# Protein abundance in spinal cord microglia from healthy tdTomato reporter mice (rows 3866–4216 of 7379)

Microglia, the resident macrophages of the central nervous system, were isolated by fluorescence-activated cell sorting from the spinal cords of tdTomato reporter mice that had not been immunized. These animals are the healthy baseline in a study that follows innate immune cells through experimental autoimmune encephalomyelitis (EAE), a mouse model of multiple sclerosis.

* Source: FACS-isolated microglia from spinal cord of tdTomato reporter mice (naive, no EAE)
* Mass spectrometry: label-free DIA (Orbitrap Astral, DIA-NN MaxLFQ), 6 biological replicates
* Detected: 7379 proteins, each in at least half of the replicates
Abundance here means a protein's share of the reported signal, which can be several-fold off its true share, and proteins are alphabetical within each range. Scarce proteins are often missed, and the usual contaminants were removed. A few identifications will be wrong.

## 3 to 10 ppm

| symbol | protein |
| --- | --- |
| Aagab | Alpha- and gamma-adaptin-binding protein p34 |
| Aarsd1 | Alanyl-tRNA editing protein Aarsd1 |
| Abcf3 | ATP-binding cassette sub-family F member 3 |
| Abhd14b | Putative protein-lysine deacylase ABHD14B |
| Abhd6 | Monoacylglycerol lipase ABHD6 |
| Acaca | Acetyl-CoA carboxylase 1 |
| Acyp1 | Acylphosphatase-1 |
| Adcy7 | Adenylate cyclase type 7 |
| Ado | 2-aminoethanethiol dioxygenase |
| Afg1l | AFG1-like ATPase |
| Afg3l1 | Mitochondrial inner membrane m-AAA protease component AFG3L1 |
| Akt2 | RAC-beta serine/threonine-protein kinase |
| Alg6 | Dolichyl pyrophosphate Man9GlcNAc2 alpha-1,3-glucosyltransferase |
| Alkbh5 | RNA demethylase ALKBH5 |
| Amacr | Alpha-methylacyl-CoA racemase |
| Anapc4 | Anaphase-promoting complex subunit 4 |
| Angel2 | Protein angel homolog 2 |
| Anpep | Aminopeptidase N |
| Ap4s1 | AP-4 complex subunit sigma-1 |
| Apobec1 | C->U-editing enzyme APOBEC-1 |
| Arhgap22 | Rho GTPase-activating protein 22 |
| Arih2 | E3 ubiquitin-protein ligase ARIH2 |
| Arl14ep | ARL14 effector protein |
| Armh3 | Armadillo-like helical domain-containing protein 3 |
| Arsa | Arylsulfatase A |
| Atm | Serine-protein kinase ATM |
| Atp11b | Phospholipid-transporting ATPase IF |
| Atp9b | Probable phospholipid-transporting ATPase IIB |
| B4galnt1 | Beta-1,4 N-acetylgalactosaminyltransferase 1 |
| Bcl7b | B-cell CLL/lymphoma 7 protein family member B |
| Bles03 | UPF0696 protein C11orf68 homolog |
| Blnk | B-cell linker protein |
| Bltp3b | Bridge-like lipid transfer protein family member 3B |
| Bnip2 | BCL2/adenovirus E1B 19 kDa protein-interacting protein 2 |
| Bola2 | BolA-like protein 2 |
| Brap | BRCA1-associated protein |
| Btbd17 | BTB/POZ domain-containing protein 17 |
| Camlg | Guided entry of tail-anchored proteins factor CAMLG |
| Card19 | Caspase recruitment domain-containing protein 19 |
| Cast | Calpastatin |
| Ccdc127 | Coiled-coil domain-containing protein 127 |
| Ccnt1 | Cyclin-T1 |
| Ccr5 | C-C chemokine receptor type 5 |
| Cdyl | Chromodomain Y-like protein |
| Cenpc | Centromere protein C |
| Cep120 | Centrosomal protein of 120 kDa |
| Chd7 | Chromodomain-helicase-DNA-binding protein 7 |
| Chmp1a | Charged multivesicular body protein 1a |
| Chn1 | N-chimaerin |
| Chuk | Inhibitor of nuclear factor kappa-B kinase subunit alpha |
| Clasrp | CLK4-associating serine/arginine rich protein |
| Clpp | ATP-dependent Clp protease proteolytic subunit, mitochondrial |
| Clybl | Citramalyl-CoA lyase, mitochondrial |
| Cmklr1 | Chemerin-like receptor 1 |
| Cmtm4 | CKLF-like MARVEL transmembrane domain-containing protein 4 |
| Cnn2 | Calponin-2 |
| Cnnm3 | Metal transporter CNNM3 |
| Cnot10 | CCR4-NOT transcription complex subunit 10 |
| Cnot11 | CCR4-NOT transcription complex subunit 11 |
| Cnot7 | CCR4-NOT transcription complex subunit 7 |
| Cog7 | Conserved oligomeric Golgi complex subunit 7 |
| Commd6 | COMM domain-containing protein 6 |
| Comp | Cartilage oligomeric matrix protein |
| Cops7b | COP9 signalosome complex subunit 7b |
| Cox15 | Heme A synthase COX15 |
| Cpd | Carboxypeptidase D |
| Csf2ra | Granulocyte-macrophage colony-stimulating factor receptor subunit alpha |
| Csrp1 | Cysteine and glycine-rich protein 1 |
| Ctdnep1 | CTD nuclear envelope phosphatase 1 |
| Cwc15 | Spliceosome-associated protein CWC15 homolog |
| Cyb5d2 | Neuferricin |
| Cyfip2 | Cytoplasmic FMR1-interacting protein 2 |
| Cyp4v2 | Cytochrome P450 4V2 |
| Dap3 | Small ribosomal subunit protein mS29 |
| Dars2 | Aspartate--tRNA ligase, mitochondrial |
| Dcaf13 | DDB1- and CUL4-associated factor 13 |
| Dcp1a | mRNA-decapping enzyme 1A |
| Ddhd2 | Triacylglycerol hydrolase DDHD2 |
| Ddx20 | Probable ATP-dependent RNA helicase DDX20 |
| Ddx52 | Probable ATP-dependent RNA helicase DDX52 |
| Ddx56 | Probable ATP-dependent RNA helicase DDX56 |
| Def6 | Differentially expressed in FDCP 6 |
| Dhfr | Dihydrofolate reductase |
| Dnaja3 | DnaJ homolog subfamily A member 3, mitochondrial |
| Dnajc16 | DnaJ homolog subfamily C member 16 |
| Dnajc25 | DnaJ homolog subfamily C member 25 |
| Dnajc9 | DnaJ homolog subfamily C member 9 |
| Dpp6 | A-type potassium channel modulatory protein DPP6 |
| Dtd1 | D-aminoacyl-tRNA deacylase 1 |
| Ebna1bp2 | Probable rRNA-processing protein EBP2 |
| Ech1 | Delta(3,5)-Delta(2,4)-dienoyl-CoA isomerase, mitochondrial |
| Ehhadh | Peroxisomal bifunctional enzyme |
| Ehmt2 | Histone-lysine N-methyltransferase EHMT2 |
| Elovl5 | Very long chain fatty acid elongase 5 |
| Elp3 | Elongator complex protein 3 |
| Emb | Embigin |
| Emc10 | ER membrane protein complex subunit 10 |
| Ensa | Alpha-endosulfine |
| Eps15l1 | Epidermal growth factor receptor substrate 15-like 1 |
| Ercc5 | DNA excision repair protein ERCC-5 |
| Espl1 | Separin |
| Exd2 | Exonuclease 3'-5' domain-containing protein 2 |
| Ezh1 | Histone-lysine N-methyltransferase EZH1 |
| Fads1 | Acyl-CoA (8-3)-desaturase |
| Fam162a | Protein FAM162A |
| Fbh1 | F-box DNA helicase 1 |
| Fgd3 | FYVE, RhoGEF and PH domain-containing protein 3 |
| Fli1 | Friend leukemia integration 1 transcription factor |
| Flot1 | Flotillin-1 |
| Frmd4a | FERM domain-containing protein 4A |
| Gfer | FAD-linked sulfhydryl oxidase ALR |
| Ggct | Gamma-glutamylcyclotransferase |
| Git1 | ARF GTPase-activating protein GIT1 |
| Glipr2 | Golgi-associated plant pathogenesis-related protein 1 |
| Glrx5 | Glutaredoxin-related protein 5, mitochondrial |
| Gmds | GDP-mannose 4,6 dehydratase |
| Golph3 | Golgi phosphoprotein 3 |
| Gorasp1 | Golgi reassembly-stacking protein 1 |
| Gpalpp1 | GPALPP motifs-containing protein 1 |
| Gpnmb | Transmembrane glycoprotein NMB |
| Gpsm3 | G-protein-signaling modulator 3 |
| Grap | GRB2-related adapter protein |
| Grm1 | Metabotropic glutamate receptor 1 |
| Gstz1 | Maleylacetoacetate isomerase |
| Guf1 | Translation factor Guf1, mitochondrial |
| Gys1 | Glycogen [starch] synthase, muscle |
| H2-DMb1 | Class II histocompatibility antigen, M beta 1 chain |
| Hcfc2 | Host cell factor 2 |
| Heatr3 | HEAT repeat-containing protein 3 |
| Heatr5b | HEAT repeat-containing protein 5B |
| Hint2 | Adenosine 5'-monophosphoramidase HINT2 |
| Hmbs | Porphobilinogen deaminase |
| Hps1 | BLOC-3 complex member HPS1 |
| Hsdl2 | Hydroxysteroid dehydrogenase-like protein 2 |
| Hspa1l | Heat shock 70 kDa protein 1-like |
| Htatip2 | Protein HTATIP2 |
| Ifi211 | Interferon-activable protein 211 |
| Ifi30 | Gamma-interferon-inducible lysosomal thiol reductase |
| Ifngr1 | Interferon gamma receptor 1 |
| Ino80 | Chromatin-remodeling ATPase INO80 |
| Inpp5f | Phosphatidylinositide phosphatase SAC2 |
| Ints10 | Integrator complex subunit 10 |
| Ipo13 | Importin-13 |
| Irag2 | Inositol 1,4,5-triphosphate receptor associated 2 |
| Irf3 | Interferon regulatory factor 3 |
| Isg20l2 | Interferon-stimulated 20 kDa exonuclease-like 2 |
| Isy1 | Pre-mRNA-splicing factor ISY1 homolog |
| Kat2a | Histone acetyltransferase KAT2A |
| Kctd21 | BTB/POZ domain-containing protein KCTD21 |
| Kctd8 | BTB/POZ domain-containing protein KCTD8 |
| Kif13a | Kinesin-like protein KIF13A |
| Klc4 | Kinesin light chain 4 |
| Lage3 | EKC/KEOPS complex subunit Lage3 |
| Larp1 | La-related protein 1 |
| Lars2 | Probable leucine--tRNA ligase, mitochondrial |
| Lhfpl2 | LHFPL tetraspan subfamily member 2 protein |
| Lig1 | DNA ligase 1 |
| Lsg1 | Large subunit GTPase 1 homolog |
| Lsm7 | U6 snRNA-associated Sm-like protein LSm7 |
| Lum | Lumican |
| Madd | MAP kinase-activating death domain protein |
| Mak16 | Protein MAK16 homolog |
| Marcksl1 | MARCKS-related protein |
| Med11 | Mediator of RNA polymerase II transcription subunit 11 |
| Med14 | Mediator of RNA polymerase II transcription subunit 14 |
| Med24 | Mediator of RNA polymerase II transcription subunit 24 |
| Mettl1 | tRNA (guanine-N(7)-)-methyltransferase |
| Mgll | Monoglyceride lipase |
| Mgst1 | Microsomal glutathione S-transferase 1 |
| Mief1 | Mitochondrial dynamics protein MID51 |
| Mink1 | Misshapen-like kinase 1 |
| Mlx | Max-like protein X |
| Mobp | Myelin-associated oligodendrocyte basic protein |
| Mov10 | Putative helicase MOV-10 |
| Mras | Ras-related protein M-Ras |
| Mroh1 | Maestro heat-like repeat-containing protein family member 1 |
| Mrpl18 | Large ribosomal subunit protein uL18m |
| Mrpl2 | Large ribosomal subunit protein uL2m |
| Mrpl21 | Large ribosomal subunit protein bL21m |
| Mrpl28 | Large ribosomal subunit protein bL28m |
| Mrpl39 | Large ribosomal subunit protein mL39 |
| Mrpl45 | Large ribosomal subunit protein mL45 |
| Mrpl9 | Large ribosomal subunit protein bL9m |
| Mrps34 | Small ribosomal subunit protein mS34 |
| Mvb12b | Multivesicular body subunit 12B |
| Naa35 | N-alpha-acetyltransferase 35, NatC auxiliary subunit |
| Naalad2 | N-acetylated-alpha-linked acidic dipeptidase 2 |
| Nadk | NAD kinase |
| Nck1 | SH2/SH3 adapter protein Nck1 |
| Nckipsd | NCK-interacting protein with SH3 domain |
| Necap1 | Adaptin ear-binding coat-associated protein 1 |
| Nmd3 | 60S ribosomal export protein NMD3 |
| Nol7 | U3 small nucleolar RNA-associated protein NOL7 |
| Nop10 | H/ACA ribonucleoprotein complex subunit 3 |
| Nosip | Nitric oxide synthase-interacting protein |
| Nsa2 | Ribosome biogenesis protein NSA2 homolog |
| Nsmce2 | E3 SUMO-protein ligase NSE2 |
| Nt5dc3 | 5'-nucleotidase domain-containing protein 3 |
| Nubp2 | Cytosolic Fe-S cluster assembly factor NUBP2 |
| Nudcd2 | NudC domain-containing protein 2 |
| Nudt9 | ADP-ribose pyrophosphatase, mitochondrial |
| Ormdl2 | ORM1-like protein 2 |
| Os9 | Protein OS-9 |
| Otud4 | OTU domain-containing protein 4 |
| Pacs2 | Phosphofurin acidic cluster sorting protein 2 |
| Paip2 | Polyadenylate-binding protein-interacting protein 2 |
| Pan2 | PAN2-PAN3 deadenylation complex catalytic subunit Pan2 |
| Pank2 | Pantothenate kinase 2, mitochondrial |
| Parg | Poly(ADP-ribose) glycohydrolase |
| Pcm1 | Pericentriolar material 1 protein |
| Pdk2 | [Pyruvate dehydrogenase (acetyl-transferring)] kinase isozyme 2, mitochondrial |
| Pdpk1 | 3-phosphoinositide-dependent protein kinase 1 |
| Pex16 | Peroxisomal membrane protein PEX16 |
| Phf14 | PHD finger protein 14 |
| Pik3r5 | Phosphoinositide 3-kinase regulatory subunit 5 |
| Pin4 | Peptidyl-prolyl cis-trans isomerase NIMA-interacting 4 |
| Pip5k1c | Phosphatidylinositol 4-phosphate 5-kinase type-1 gamma |
| Plekha1 | Pleckstrin homology domain-containing family A member 1 |
| Plekho2 | Pleckstrin homology domain-containing family O member 2 |
| Plxdc2 | Plexin domain-containing protein 2 |
| Pnisr | Arginine/serine-rich protein PNISR |
| Polr1d | DNA-directed RNA polymerases I and III subunit RPAC2 |
| Polr3b | DNA-directed RNA polymerase III subunit RPC2 |
| Polr3c | DNA-directed RNA polymerase III subunit RPC3 |
| Pom121 | Nuclear envelope pore membrane protein POM 121 |
| Ppcs | Phosphopantothenate--cysteine ligase |
| Ppp1r10 | Serine/threonine-protein phosphatase 1 regulatory subunit 10 |
| Ppt2 | Lysosomal thioesterase PPT2 |
| Prkab1 | 5'-AMP-activated protein kinase subunit beta-1 |
| Prorp | Mitochondrial ribonuclease P catalytic subunit |
| Psmg3 | Proteasome assembly chaperone 3 |
| Ptpro | Receptor-type tyrosine-protein phosphatase O |
| Q3UE31 | Uncharacterized protein KIAA0930 homolog |
| Q80WR5 | UPF0688 protein C1orf174 homolog |
| Q8C5K5 | Uncharacterized protein CXorf38 homolog |
| Q9CYI0 | Protein Njmu-R1 |
| Qrsl1 | Glutamyl-tRNA(Gln) amidotransferase subunit A, mitochondrial |
| Rab3a | Ras-related protein Rab-3A |
| Rabgef1 | Rab5 GDP/GTP exchange factor |
| Rbck1 | RanBP-type and C3HC4-type zinc finger-containing protein 1 |
| Rbks | Ribokinase |
| Rbm10 | RNA-binding protein 10 |
| Rbm19 | Probable RNA-binding protein 19 |
| Rbm47 | RNA-binding protein 47 |
| Retreg1 | Reticulophagy regulator 1 |
| Retreg3 | Reticulophagy regulator 3 |
| Rgs3 | Regulator of G-protein signaling 3 |
| Ripk3 | Receptor-interacting serine/threonine-protein kinase 3 |
| Rnasel | 2-5A-dependent ribonuclease |
| Rnf130 | E3 ubiquitin-protein ligase RNF130 |
| Rpap3 | RNA polymerase II-associated protein 3 |
| Rpf1 | Ribosome production factor 1 |
| Rps6kb1 | Ribosomal protein S6 kinase beta-1 |
| Rrp1b | Ribosomal RNA processing protein 1 homolog B |
| Rtf2 | Replication termination factor 2 |
| Rtn4ip1 | NAD(P)H oxidoreductase RTN4IP1, mitochondrial |
| Rwdd1 | RWD domain-containing protein 1 |
| Sars2 | Serine--tRNA ligase, mitochondrial |
| Sdhd | Succinate dehydrogenase [ubiquinone] cytochrome b small subunit, mitochondrial |
| Sec22a | Vesicle-trafficking protein SEC22a |
| Selenoo | Protein adenylyltransferase SelO, mitochondrial |
| Sephs2 | Selenide, water dikinase 2 |
| Serinc1 | Serine incorporator 1 |
| Serinc3 | Serine incorporator 3 |
| Serpinf1 | Pigment epithelium-derived factor |
| Sf3b4 | Splicing factor 3B subunit 4 |
| Sfr1 | Swi5-dependent recombination DNA repair protein 1 homolog |
| Sgk3 | Serine/threonine-protein kinase Sgk3 |
| Sh3bgrl | Adapter Sh3bgrl |
| Sin3b | Paired amphipathic helix protein Sin3b |
| Slain2 | SLAIN motif-containing protein 2 |
| Slc30a9 | Proton-coupled zinc antiporter SLC30A9, mitochondrial |
| Slc31a1 | High affinity copper uptake protein 1 |
| Slc33a1 | Acetyl-coenzyme A transporter 1 |
| Slc35a2 | UDP-galactose translocator |
| Slc38a10 | Solute carrier family 38 member 10 |
| Slc41a3 | Solute carrier family 41 member 3 |
| Slc4a2 | Anion exchange protein 2 |
| Slc8a1 | Sodium/calcium exchanger 1 |
| Smarcad1 | SWI/SNF-related matrix-associated actin-dependent regulator of chromatin subfamily A containing DEAD/H box 1 |
| Smc2 | Structural maintenance of chromosomes protein 2 |
| Smg1 | Serine/threonine-protein kinase SMG1 |
| Smpd2 | Sphingomyelin phosphodiesterase 2 |
| Sms | Spermine synthase |
| Snap25 | Synaptosomal-associated protein 25 |
| Sorl1 | Sortilin-related receptor |
| Sos1 | Son of sevenless homolog 1 |
| Spen | Msx2-interacting protein |
| Spg11 | Spatacsin |
| Spint1 | Kunitz-type protease inhibitor 1 |
| Spns1 | Protein spinster homolog 1 |
| Spta1 | Spectrin alpha chain, erythrocytic 1 |
| Stx2 | Syntaxin-2 |
| Sugp1 | SURP and G-patch domain-containing protein 1 |
| Sult1a1 | Sulfotransferase 1A1 |
| Surf6 | Surfeit locus protein 6 |
| Susd3 | Sushi domain-containing protein 3 |
| Sv2a | Synaptic vesicle glycoprotein 2A |
| Syn2 | Synapsin-2 |
| Syt2 | Synaptotagmin-2 |
| Szt2 | KICSTOR complex protein SZT2 |
| Tacc1 | Transforming acidic coiled-coil-containing protein 1 |
| Taok1 | Serine/threonine-protein kinase TAO1 |
| Tbc1d10a | TBC1 domain family member 10A |
| Tbc1d10b | TBC1 domain family member 10B |
| Tfeb | Transcription factor EB |
| Tgs1 | Trimethylguanosine synthase |
| Tmem115 | Transmembrane protein 115 |
| Tmem135 | Transmembrane protein 135 |
| Tmem168 | Transmembrane protein 168 |
| Tmem179b | Transmembrane protein 179B |
| Tmem245 | Transmembrane protein 245 |
| Tmlhe | Trimethyllysine dioxygenase, mitochondrial |
| Tmod3 | Tropomodulin-3 |
| Trim32 | E3 ubiquitin-protein ligase TRIM32 |
| Trim47 | E3 ubiquitin-protein ligase TRIM47 |
| Trir | Telomerase RNA component interacting RNase |
| Trmt11 | tRNA (guanine(10)-N(2))-methyltransferase TRMT11 |
| Tsg101 | Tumor susceptibility gene 101 protein |
| Tubgcp2 | Gamma-tubulin complex component 2 |
| Uap1 | UDP-N-acetylhexosamine pyrophosphorylase |
| Ubr1 | E3 ubiquitin-protein ligase UBR1 |
| Ubr2 | E3 ubiquitin-protein ligase UBR2 |
| Ubxn6 | UBX domain-containing protein 6 |
| Ugdh | UDP-glucose 6-dehydrogenase |
| Ugt8 | 2-hydroxyacylsphingosine 1-beta-galactosyltransferase |
| Unc119b | Protein unc-119 homolog B |
| Use1 | Vesicle transport protein USE1 |
| Usp3 | Ubiquitin carboxyl-terminal hydrolase 3 |
| Utp23 | rRNA-processing protein UTP23 homolog |
| Vcpip1 | Deubiquitinating protein VCPIP1 |
| Vipas39 | Spermatogenesis-defective protein 39 homolog |
| Washc3 | WASH complex subunit 3 |
| Wbp2 | WW domain-binding protein 2 |
| Wdr4 | tRNA (guanine-N(7)-)-methyltransferase non-catalytic subunit WDR4 |
| Wdr45b | WD repeat domain phosphoinositide-interacting protein 3 |
| Wdr48 | WD repeat-containing protein 48 |
| Whr1 | Winged helix repair factor 1 |
| Wwp1 | NEDD4-like E3 ubiquitin-protein ligase WWP1 |
| Xpo5 | Exportin-5 |
| Xrcc4 | DNA repair protein XRCC4 |
| Xylb | Xylulose kinase |
| Yif1a | Protein YIF1A |
| Zc3h15 | Zinc finger CCCH domain-containing protein 15 |
| Zmym2 | Zinc finger MYM-type protein 2 |
| Znf263 | Zinc finger protein 263 |
| Znf451 | E3 SUMO-protein ligase ZNF451 |
| Znf800 | Zinc finger protein 800 |
| Zw10 | Centromere/kinetochore protein zw10 homolog |
| Zyx | Zyxin |
| Zzef1 | Zinc finger ZZ-type and EF-hand domain-containing protein 1 |